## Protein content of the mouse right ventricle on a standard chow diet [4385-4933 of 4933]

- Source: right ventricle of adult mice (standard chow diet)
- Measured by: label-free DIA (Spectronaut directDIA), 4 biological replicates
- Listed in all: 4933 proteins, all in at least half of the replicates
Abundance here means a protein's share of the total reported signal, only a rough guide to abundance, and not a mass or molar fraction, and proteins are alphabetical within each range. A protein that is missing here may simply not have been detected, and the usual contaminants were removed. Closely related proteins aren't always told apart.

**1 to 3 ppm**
gene	protein id
Aasdhppt	Q9CQF6
Abca8b	Q8K440
Acsl4	Q9QUJ7
Adgrl2	Q8JZZ7
Agtpbp1	Q641K1
Aldh1a2	Q62148
Alg3	Q8K2A8
Ano6	Q6P9J9
Appl2	Q8K3G9
Arhgap12	A0A0A0MQ95
Arhgap21	Q6DFV3
Arhgap5	P97393
Arln	Q99M08
Asb10	Q91ZT7
Atp6ap1	Q9R1Q9
Atrx	Q61687
Bpifa3	Q9D9J8
Brd3/Brd4	Q8K2F0
Casp6	O08738
Cc2d1a	Q8K1A6
Ccdc50	Q810U5
Ccn2	P29268
Cd5l	Q9QWK4
Cdc23	Q8BGZ4
Cdk5rap3	Q99LM2
Cdkn2c	Q60772
Cep162	Q6ZQ06
Cep43	Q66JX5
Chmp7	Q8R1T1
Cln5	Q3UMW8
Col14a1	Q80X19
Commd4	Q9CQ02
Cpb2	Q9JHH6
Cpm	Q80V42
Cyp51a1	Q8K0C4
Dgat2	Q9DCV3
Dis3	Q9CSH3
Dis3l2	Q8CI75
Dnajc9	Q91WN1
Dock1	Q8BUR4
Dock6	Q8VDR9
Dok7	Q18PE0
Dpyd	Q8CHR6
Dus3l	Q91XI1
Emcn	Q9R0H2
Epn3	Q91W69
Esrra	O08580
Fabp1	P12710
Fmnl3	Q6ZPF4
Frmd4a	Q8BIE6
Fryl	F8VQ05
Gba2	Q69ZF3
Gbp7	Q91Z40
Gfpt2	Q9Z2Z9
Gtf3c3	Q3TMP1
Gtpbp10	Q8K013
Gtpbp3	Q923K4
H2-Aa	P14434
Heatr5b	Q8C547
Hectd3	Q3U487
Hmcn2	A2AJ76
Homer3	Q99JP6
Idua	P48441
Igfals	P70389
Il16	O54824
Inf2	Q0GNC1
Ipo11	Q8K2V6
Ipo4	Q8VI75
Irf2bpl	Q8K3X4
Itga8	A2ARA8
Kct2	Q8K201
Kctd12b	Q8C7J6
Kdm1a	Q6ZQ88
Kif13b	A0A286YCV9
Kifap3	P70188
Krt7	Q9DCV7
Krt8	P11679
Lcat	P16301
Ldlrap1	Q8C142
Lsm2	O35900
Lsp1	P19973
Ltn1	Q6A009
Maged1	Q9QYH6
Man2a1	P27046
Map6	Q7TSJ2
Megf6	Q80V70
Mettl9	Q9EPL4
Mgp	P19788
Mical2	Q8BML1
Micu1	Q8VCX5
Micu2	Q8CD10
Mindy1	Q76LS9
Mknk1	O08605
Mmp9	P41245
Mocs1	Q5RKZ7
Mpp2	Q9WV34
Mrc2	Q64449
Mtfmt	Q9D799
Mtrfr	Q80VP5
Mttp	O08601
Ncdn	Q9Z0E0
Nhej1	Q3KNJ2
Npr3	P70180
Nub1	P54729
Nucb2	P81117
Nudt15	Q8BG93
Nudt18	Q3U2V3
Nup153	E9Q3G8
Nup214	Q80U93
Nup62	Q63850
Nup85	Q8R480
Pdia5	Q921X9
Pex5	O09012
Pfas	Q5SUR0
Phactr4	Q501J7
Pik3c3	Q6PF93
Pik3r4	Q8VD65
Pitpnm2	Q6ZPQ6
Pkp4	Q68FH0
Plcg2	Q8CIH5
Plek	Q9JHK5
Plekha1	Q8BUL6
Plekhm2	Q80TQ5
Pofut2	Q8VHI3
Polr1c	P52432
Polrmt	Q8BKF1
Ppp2r2d	Q925E7
Ppp4r2	Q0VGB7
Prkce	P16054
Prorp	Q8JZY4
Pycr2	Q922Q4
Ralgapa2	A3KGS3
Reep3	Q99KK1
Reep6	Q9JM62
Rigi	Q6Q899
Rmnd5a	Q80YQ8
Rnase4	Q8C7E4
Rnf31	Q924T7
Rptor	Q8K4Q0
Rraga	Q80X95
Saa4	P31532
Sart1	Q9Z315
Scgb1a1	Q06318
Septin6	Q9R1T4
Serpina10	Q8R121
Sf3a2	Q62203
Shroom3	Q9QXN0
Sin3a	Q60520
Sipa1	P46062
Smarca2	Q6DIC0
Smug1	Q6P5C5
Snrk	Q8VDU5
Snx9	Q91VH2
Srsf9	Q9D0B0
Stbd1	Q8C7E7
Sting1	Q3TBT3
Styxl2	Q148W8
Swi5	Q8K3D3
Syne3	Q4FZC9
Synm	Q70IV5
Syt1	P46096
Tax1bp1	Q3UKC1
Tbcd	Q8BYA0
Tbl1xr1	Q8BHJ5
Tcf25	Q8R3L2
Tmem9b	Q9JJR8
Top3b	Q9Z321
Tpk1	Q9R0M5
Tradd	Q3U0V2
Treml1	Q8K558
Trir	Q9D735
Txnl4a	P83877
Ube4b	Q9ES00
Upf2	A2AT37
Urgcp	Q5NCI0
Usp25	P57080
Vcpip1	Q8CDG3
Vps33a	Q9D2N9
Vps37a	Q8CHS8
Vps51	Q3UVL4
Vps52	Q8C754
Vps53	Q8CCB4
Washc1	Q8VDD8
Washc5	Q8C2E7
Wdr48	Q8BH57
Zc3h4	Q6ZPZ3
Zfand2b	Q91X58
Znf428	Q8C1M2

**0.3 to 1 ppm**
gene name	accession
A430005L14Rik	Q80WR5
Abcd4	O89016
Acap2	Q6ZQK5
Acbd6	Q9D061
Add2	Q9QYB8
Aebp1	Q640N1
Agpat4	Q8K4X7
Ahctf1	Q8CJF7
Akap13	E9Q394
Akap8	Q9DBR0
Aldh3a1	P47739
Anapc2	Q8BZQ7
Anapc5	Q8BTZ4
Ang	P21570
Ankhd1	E9PUR0
Ankle2	Q6P1H6
Aox4	Q3TYQ9
Ap3s1	Q9DCR2
Ap4b1	Q9WV76
Apoc3	P33622
Apoc4	Q61268
App	P12023
Arfgef1	G3X9K3
Arhgap35	Q91YM2
Arhgef11	Q68FM7
Arid1b	E9Q4N7
Arl6	O88848
Armc6	Q8BNU0
Arsb	P50429
Atg7	Q9D906
Atraid	Q6PGD0
Bccip	Q9CWI3
Bhmt	O35490
Bnip3l	Q9Z2F7
Brap	Q99MP8
C1qc	Q02105
C2cd2l	Q80X80
Cacna2d2	Q6PHS9
Calcoco1	Q8CGU1
Cask	O70589
Ccdc43	Q9CR29
Ccdc85c	E9Q6B2
Ccm2	Q8K2Y9
Ccn1	P18406
Cd2bp2	Q9CWK3
Cdk17	Q8K0D0
Cdk9	Q99J95
Cdkn2aip	Q8BI72
Ces1b	D3Z5G7
Cgnl1	Q6AW69
Clec2d	Q91V08
Clip2	Q9Z0H8
Cog1	Q9Z160
Cog7	Q3UM29
Col12a1	Q60847
Commd5	A0A0R4J0U7
Commd6	Q3V4B5
Coq2	Q66JT7
Cox4i2	Q91W29
Cpeb4	Q7TN98
Crnkl1	P63154
Ctdp1	Q7TSG2
Cux1	P70403
Cwc15	Q9JHS9
Cyfip2	Q5SQX6
Dab2ip	Q3UHC7
Dbn1	Q9QXS6
Dclk1	Q9JLM8
Dcp1a	Q91YD3
Dhrs3	O88876
Dido1	Q8C9B9
Dlgap4	B1AZP2
Dnajc10	Q9DC23
Dop1b	Q3UHQ6
Dpf2	Q61103
Dpp7	Q9ET22
Dpp9	Q8BVG4
Dpysl4	O35098
Dtx3	Q80V91
Dyrk1a	Q61214
Edem3	Q2HXL6
Ehbp1	Q69ZW3
Eif2d	Q61211
Eml4	Q3UMY5
Engase	Q8BX80
Ephb4	P54761
Eps8	Q08509
Erlec1	Q8VEH8
Exosc4	Q921I9
Exosc7	Q9D0M0
F13b	Q07968
Fam114a1	Q9D281
Fastk	Q9JIX9
Fbxo21	Q8VDH1
Fbxo4	Q8CHQ0
Fen1	P39749
Fhip1b	Q3U2I3
Filip1l	Q6P6L0
Fkbp15	Q6P9Q6
Frmd8	Q3UFK8
Ftsj3	Q9DBE9
Gak	Q99KY4
Gata4	Q08369
Gbp3	Q61107
Gbp5	Q8CFB4
Gcc1	Q9D4H2
Gcc2	Q8CHG3
Gck	P52792
Gigyf1	Q99MR1
Gimap8	Q75N62
Gnai1	B2RSH2
Gnl3	Q8CI11
Golim4	Q8BXA1
Golm1	Q91XA2
Gp1bb	P56400
Gp5	O08742
Gp9	O88186
Gpc6	Q9R087
Grk5	Q8VEB1
H2ac20/Hist2h2aa1	Q64523
Hacl1	Q9QXE0
Hectd4	E9Q2E4
Hip1r	Q9JKY5
Htt	P42859
Ifit2	Q64112
Ift81	O35594
Igf2bp2	Q5SF07
Ighv1-31	A0A075B5V1
Ighv4-1	A0A075B5R5
Ighv5-16	A0A075B5R0
Igkv13-84	A0A140T8N3
Igsf1	Q7TQA1
Ikbkb	O88351
Ikbkg	O88522
Il6st	Q00560
Ints4	Q8CIM8
Ints5	Q8CHT3
Iqgap2	Q3UQ44
Iqsec2	Q5DU25
Irak1	B1AUW6
Ireb2	Q811J3
Irf2bp2	E9Q1P8
Itga2	Q62469
Itga9	B8JK39
Itgam	P05555
Itpr1	P11881
Itpr3	P70227
Jmjd7	P0C872
Jpt2	Q6PGH2
Kalrn	A2CG49
Kank1	E9Q238
Ltbp2	E9QNQ3
Maea	Q4VC33
Magi3	Q9EQJ9
Map1a	Q9QYR6
Map7	D3YWN7
Mcmbp	Q8R3C0
Mef2d	Q63943
Mettl3	Q8C3P7
Micall1	Q8BGT6
Mms19	Q9D071
Mprip	P97434
Mybphl	Q5FW53
Mycbp2	Q7TPH6
Myd88	P22366
Nbeal1	E9PYP2
Nckipsd	Q9ESJ4
Ncor2	Q9WU42
Necap2	Q9D1J1
Nemf	Q8CCP0
Nifk	Q91VE6
Nmral1	Q8K2T1
Nosip	Q9D6T0
Nt5dc2	A0A2I3BR81
Ntn1	O09118
Nucks1	Q80XU3
Nudt16l1	Q8VHN8
Nup107	Q8BH74
Nxn	P97346
Otud7b	B2RUR8
P3h1	Q3V1T4
Pard3	A0A0R4J1Y4
Parm1	Q923D3
Pawr	Q925B0
Pck2	Q8BH04
Pcnp	Q6P8I4
Pdcd4	Q61823
Pdcl	Q9DBX2
Pde4d	Q01063
Pdk3	Q922H2
Pdlim7	Q3TJD7
Pds5a	Q6A026
Peak1	Q69Z38
Pes1	Q9EQ61
Pex1	Q5BL07
Pex13	Q9D0K1
Pglyrp1	O88593
Phc2	Q9QWH1
Phgdh	Q61753
Phldb2	Q8K1N2
Pih1d1	Q9CQJ2
Pik3cb	Q8BTI9
Pja2	Q80U04
Plcb1	Q9Z1B3
Plrg1	Q922V4
Plxna2	P70207
Plxnb1	Q8CJH3
Poldip3	Q8BG81
Polr2e	Q80UW8
Ppcdc	Q8BZB2
Ppfia1	B2RXQ2
Ppp1r10	Q80W00
Ppp1r21	Q3TDD9
Prp4k	Q61136
Prrc2b	F7AYW2
Ptbp2	Q91Z31
Ptp4a3	Q9D658
Ptpn23	Q6PB44
Ptpn9	O35239
Ptprc	P06800
Ptprg	Q05909
Qrich1	Q3UA37
Raf1	Q99N57
Rai14	Q9EP71
Ralgapa1	A0A2I3BRX9
Ranbp6	Q8BIV3
Rap2a	Q80ZJ1
Rapgef2	Q8CHG7
Rasal2	D3YUS5
Rdh11	Q9QYF1
Reps1	O54916
Retnlg	Q8K426
Retsat	Q64FW2
Rin3	P59729
Rit1	P70426
Rnf2	Q9CQJ4
Rpp14	J3QMX0
Rps4l	Q3V1Z5
Rsc1a1	Q9ER99
Rsf1	E9PWW9
Sbf2	E9PXF8
Sec22a	Q8BH47
Selp	Q01102
Septin5	Q9Z2Q6
Sfr1	Q8BP27
Sfxn4	Q925N1
Sh3d19	Q91X43
Slc18a2	Q8BRU6
Slc41a3	Q921R8
Slc7a5	Q9Z127
Slc9a1	Q61165
Sltm	Q8CH25
Smad4	P97471
Smap	Q9R0P4
Smarca4	Q3TKT4
Smg8	Q8VE18
Snx7	F8WI30
Snx8	Q8CFD4
Spp2	Q8K1I3
Srpk3	Q9Z0G2
Srr	Q9QZX7
Stk25	Q9Z2W1
Stxbp5	Q8K400
Sulf2	Q8CFG0
Sumf1	Q8R0F3
Sumf2	Q8BPG6
Susd2	Q9DBX3
Syn1	O88935
Synrg	Q5SV85
Syvn1	Q9DBY1
Tanc1	Q0VGY8
Tbxas1	P36423
Terf2	O35144
Tex264	E9Q137
Thrsp	Q62264
Timp3	P39876
Tmcc3	Q8R310
Tmem47	Q9JJG6
Tmem63a	Q91YT8
Tmf1	B9EKI3
Tnrc6b	Q8BKI2
Toe1	Q9D2E2
Tp53bp1	P70399
Trak2	G3UYW9
Trappc11	B2RXC1
Trp53i11	Q4QQM4
Tsc1	Q9EP53
Tsc22d2	E9Q7M2
Tsnax	Q9QZE7
Tubgcp2	Q921G8
Tut7	Q5BLK4
Usp16	Q99LG0
Vcam1	P29533
Vezt	Q3ZK22
Vps16	G3X8X7
Vps41	Q5KU39
Vps50	Q8CI71
Wdr7	Q920I9
Wdr91	Q7TMQ7
Xrn1	A0A087WQN7
Xrn2	Q9DBR1
Ylpm1	D3YWX2
Zc3h11a	Q6NZF1
Zer1	Q80ZJ6
Zfyve19	Q9DAZ9
Zhx3	Q8C0Q2
Znf598	Q80YR4
Znf638	Q61464
Znfx1	Q8R151
Zyg11b	Q3UFS0

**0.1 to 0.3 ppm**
symbol	accession
Adgre5	Q9Z0M6
Aldh3b1	Q80VQ0
Arl6ip4	Q9JM93
Armh3	Q6PD19
Arsa	P50428
Bin1	A0A3Q4EBK4
Bptf	A2A654
Cdc73	Q8JZM7
Cep170	Q6A065
Cherp	Q8CGZ0
Comp	Q9R0G6
Crebbp	P45481
Ctf1	Q60753
Dnm3	Q8BZ98
Edc3	Q8K2D3
Etfbkmt	Q80ZM3
Fgd5	Q80UZ0
Galnt1	O08912
Gp1ba	O35930
Heatr5a	Q5PRF0
Ipo13	Q8K0C1
Itpr2	Q9Z329
Lsg1	Q3UM18
Matn2	O08746
Mettl17	Q3U2U7
Mink1	Q9JM52
Mtr	A6H5Y3
Naa12	Q9CQX6
Parp10	Q8CIE4
Rab27b	Q99P58
Rbm26	Q6NZN0
Rhd	Q8CF94
Shroom4	Q1W617
Slc25a32	Q8BMG8
Smoc2	Q8CD91
Sp1	O89090
St3gal6	Q8VIB3
Stxbp2	Q64324
Sytl4	Q9R0Q1
Taf6	Q62311
Tmppe	D3Z286
Trmt1l	A2RSY6
Ttc39b	Q8BYY4
Ube2l6	Q9QZU9
Wwc2	Q6NXJ0
Zgpat	Q8VDM1
Zng1	Q8VEH6

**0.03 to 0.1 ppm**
gene name	accession
Eipr1	Q8K0G5
Gtpbp6	Q3U6U5
Islr	Q6GU68
Nelfe	P19426